== Ribonolactone ==

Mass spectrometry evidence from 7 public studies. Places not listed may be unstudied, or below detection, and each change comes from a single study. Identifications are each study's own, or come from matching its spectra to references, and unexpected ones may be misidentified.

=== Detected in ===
• blood plasma (Homo sapiens)	3 studies
• feces (Homo sapiens)	1 study
• urine (Homo sapiens)	1 study
• blood serum (Mus musculus)	1 study
• blood plasma (Mus musculus)	1 study

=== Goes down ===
• human feces | colorectal adenoma vs healthy controls | 1.6× (n=30)